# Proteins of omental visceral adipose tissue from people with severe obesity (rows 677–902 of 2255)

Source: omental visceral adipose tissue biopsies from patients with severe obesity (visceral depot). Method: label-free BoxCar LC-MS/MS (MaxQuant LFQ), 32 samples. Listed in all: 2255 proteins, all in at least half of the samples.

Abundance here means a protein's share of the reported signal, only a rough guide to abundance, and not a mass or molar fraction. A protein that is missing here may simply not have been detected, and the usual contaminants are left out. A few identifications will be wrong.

| Gene | Amount (ppm) | Detected in |
| --- | --- | --- |
| SULT1A1 | 80 | 32/32 |
| PPL | 80 | 32/32 |
| SLC25A11 | 80 | 32/32 |
| SUCLG2 | 79 | 32/32 |
| PTGIS | 79 | 31/32 |
| HIBADH | 79 | 32/32 |
| S100A9 | 79 | 31/32 |
| HNRNPH1 | 79 | 32/32 |
| HNRNPL | 78 | 32/32 |
| RPL18A | 78 | 32/32 |
| UQCRQ | 78 | 28/32 |
| POR | 78 | 32/32 |
| REEP5 | 78 | 32/32 |
| NDRG1 | 78 | 32/32 |
| AK4 | 77 | 29/32 |
| AFM | 77 | 31/32 |
| MARCKS | 77 | 32/32 |
| ARHGAP1 | 76 | 32/32 |
| UBE2V1 | 76 | 30/32 |
| SPTA1 | 76 | 32/32 |
| UGGT1 | 76 | 32/32 |
| THY1 | 75 | 27/32 |
| FKBP1A | 75 | 32/32 |
| COL5A2 | 75 | 28/32 |
| CLIC4 | 74 | 32/32 |
| WFS1 | 74 | 32/32 |
| RPL15 | 74 | 32/32 |
| PSMC2 | 74 | 32/32 |
| LASP1 | 74 | 32/32 |
| FBLN1 | 74 | 32/32 |
| AK2 | 73 | 32/32 |
| STEAP4 | 73 | 32/32 |
| DYNLL2 | 73 | 32/32 |
| UBE2L3 | 72 | 32/32 |
| TYMP | 72 | 32/32 |
| PSMB1 | 72 | 32/32 |
| RPS19 | 72 | 30/32 |
| ABI3BP | 72 | 32/32 |
| FLOT2 | 72 | 32/32 |
| PABPC1 | 71 | 32/32 |
| DDX39B | 71 | 32/32 |
| PON1 | 71 | 32/32 |
| ETFDH | 71 | 32/32 |
| RPS20 | 70 | 20/32 |
| SAMHD1 | 70 | 32/32 |
| NUMA1 | 70 | 32/32 |
| PSMB2 | 70 | 32/32 |
| FLOT1 | 69 | 32/32 |
| TRARG1 | 69 | 30/32 |
| RPS10 | 69 | 32/32 |
| CAP2 | 69 | 32/32 |
| RPS11 | 69 | 31/32 |
| HNRNPD | 69 | 32/32 |
| PSMA6 | 69 | 31/32 |
| ARPC1B | 69 | 32/32 |
| GSTT1 | 69 | 27/32 |
| SCRN2 | 69 | 32/32 |
| DSTN | 68 | 32/32 |
| DHX9 | 68 | 32/32 |
| IDH3A | 68 | 31/32 |
| RPS5 | 68 | 32/32 |
| COPB1 | 68 | 32/32 |
| DBI | 68 | 32/32 |
| COX6C | 67 | 32/32 |
| SLC25A24 | 67 | 32/32 |
| TOMM70 | 67 | 32/32 |
| LAMP1 | 67 | 32/32 |
| HEBP2 | 66 | 32/32 |
| RPL23 | 66 | 32/32 |
| HBG1 | 66 | 26/32 |
| GNA11 | 65 | 32/32 |
| COL5A3 | 65 | 27/32 |
| PSMA2 | 64 | 32/32 |
| TUBA1A/TUBA3D/TUBA3C/… | 64 | 32/32 |
| HINT1 | 64 | 30/32 |
| NDUFA13 | 64 | 32/32 |
| CDH13 | 64 | 32/32 |
| PXDN | 64 | 31/32 |
| LPP | 63 | 32/32 |
| VKORC1L1 | 63 | 29/32 |
| LRPPRC | 63 | 32/32 |
| CAMK2D | 63 | 32/32 |
| IGKV4-1 | 63 | 28/32 |
| ADPGK | 62 | 30/32 |
| ADD1 | 62 | 32/32 |
| RPL35 | 62 | 24/32 |
| RPS12 | 62 | 32/32 |
| SDHB | 62 | 32/32 |
| RPL22 | 62 | 31/32 |
| NONO | 62 | 32/32 |
| HLA-DRA | 62 | 32/32 |
| ATP5MF | 61 | 32/32 |
| NDUFV1 | 61 | 32/32 |
| PCBP2 | 61 | 31/32 |
| RPS17 | 61 | 32/32 |
| SNX1 | 61 | 32/32 |
| COTL1 | 61 | 32/32 |
| RPL30 | 61 | 32/32 |
| GLRX | 60 | 31/32 |
| PSMD11 | 60 | 31/32 |
| SLC25A5 | 60 | 30/32 |
| CTNNA1 | 60 | 32/32 |
| PSMC4 | 59 | 32/32 |
| PRKDC | 59 | 32/32 |
| DARS1 | 59 | 32/32 |
| RBP4 | 59 | 32/32 |
| SYNE1 | 59 | 30/32 |
| IGHV3-74/IGHV3-66/IGHV3-30-3/… | 59 | 20/32 |
| PSMA4 | 59 | 32/32 |
| SERBP1 | 59 | 32/32 |
| EPB41L3 | 59 | 32/32 |
| KTN1 | 59 | 32/32 |
| ERP44 | 59 | 32/32 |
| CSPG4 | 57 | 32/32 |
| ACTR1B | 57 | 32/32 |
| MATR3 | 57 | 32/32 |
| CAPZA1 | 57 | 32/32 |
| UQCRB | 57 | 31/32 |
| HSPA4 | 57 | 32/32 |
| CMPK1 | 57 | 32/32 |
| PGLS | 57 | 32/32 |
| NDUFS3 | 56 | 32/32 |
| AP2A2 | 56 | 32/32 |
| RPL28 | 56 | 29/32 |
| RPL11 | 56 | 32/32 |
| C5 | 56 | 31/32 |
| MAP1B | 56 | 32/32 |
| SACM1L | 56 | 32/32 |
| PSMB5 | 55 | 32/32 |
| PTPN11 | 55 | 32/32 |
| ARHGDIB | 55 | 32/32 |
| PSMC5 | 55 | 32/32 |
| ARL8A | 55 | 32/32 |
| CACNA2D1 | 55 | 32/32 |
| NAPA | 54 | 32/32 |
| ACTR1A | 54 | 32/32 |
| ACLY | 54 | 32/32 |
| C1S | 54 | 32/32 |
| H1-10 | 54 | 32/32 |
| ARPC5 | 54 | 32/32 |
| NUTF2 | 53 | 32/32 |
| STX7 | 53 | 32/32 |
| H1-5 | 53 | 30/32 |
| RBMX | 53 | 25/32 |
| DDX3X | 53 | 32/32 |
| RTCB | 53 | 32/32 |
| RPL26L1 | 53 | 32/32 |
| GFPT1 | 52 | 32/32 |
| AHCYL1 | 52 | 32/32 |
| STXBP1 | 51 | 32/32 |
| TXNRD1 | 51 | 32/32 |
| HUWE1 | 51 | 32/32 |
| SQOR | 51 | 32/32 |
| LRG1 | 51 | 30/32 |
| APRT | 51 | 32/32 |
| CYB5B | 51 | 32/32 |
| VDAC3 | 51 | 32/32 |
| EIF3B | 51 | 32/32 |
| GPD2 | 51 | 32/32 |
| DNPEP | 51 | 32/32 |
| DNM2 | 50 | 32/32 |
| RPLP1 | 50 | 31/32 |
| GLOD4 | 50 | 31/32 |
| ITSN1 | 50 | 32/32 |
| NDUFA10 | 50 | 32/32 |
| EFEMP1 | 50 | 32/32 |
| CNP | 50 | 32/32 |
| PSME2 | 50 | 32/32 |
| CPM | 50 | 32/32 |
| TUBB8/TUBB8B | 49 | 29/32 |
| SEC31A | 49 | 32/32 |
| MFAP2 | 49 | 24/32 |
| C2CD2 | 49 | 25/32 |
| LMAN1 | 49 | 32/32 |
| DYNC1I2 | 49 | 32/32 |
| GDI1 | 49 | 32/32 |
| BAG3 | 49 | 32/32 |
| CMBL | 49 | 30/32 |
| BPGM | 49 | 29/32 |
| SCARB2 | 48 | 32/32 |
| PGM2 | 48 | 32/32 |
| IGKV2-24/IGKV2D-24 | 48 | 19/32 |
| CORO1C | 48 | 32/32 |
| DDX1 | 48 | 32/32 |
| ATP6V1A | 48 | 32/32 |
| CSNK2A1/CSNK2A3 | 48 | 32/32 |
| F11R | 48 | 32/32 |
| RAB18 | 48 | 32/32 |
| RPL17 | 48 | 32/32 |
| RPS15A | 48 | 32/32 |
| EIF3D | 48 | 28/32 |
| C9 | 47 | 31/32 |
| PTGR1 | 47 | 32/32 |
| CLTB | 47 | 32/32 |
| SNX3 | 47 | 31/32 |
| SLC25A20 | 47 | 32/32 |
| HLA-DRB1 | 47 | 32/32 |
| CLEC3B | 47 | 31/32 |
| CD44 | 47 | 31/32 |
| USP5 | 47 | 32/32 |
| DDX17 | 46 | 31/32 |
| PAFAH1B2 | 46 | 32/32 |
| CD14 | 46 | 32/32 |
| PSMB3 | 46 | 32/32 |
| QARS1 | 46 | 31/32 |
| PNP | 46 | 32/32 |
| BST2 | 46 | 29/32 |
| KIF5B | 45 | 32/32 |
| CALU | 45 | 32/32 |
| GSTM2 | 45 | 30/32 |
| CHCHD3 | 45 | 32/32 |
| ATP5F1D | 45 | 23/32 |
| RRAS2 | 45 | 31/32 |
| ECI1 | 44 | 32/32 |
| RPS6 | 44 | 30/32 |
| C7 | 44 | 24/32 |
| GALE | 44 | 19/32 |
| LANCL1 | 44 | 31/32 |
| HYOU1 | 44 | 32/32 |
| ACTR2 | 44 | 32/32 |
| CD163 | 44 | 32/32 |
| PSMD6 | 44 | 32/32 |
| EIF4A1 | 44 | 32/32 |
| PICALM | 43 | 30/32 |
| RPL36 | 43 | 31/32 |
| RPL19 | 43 | 28/32 |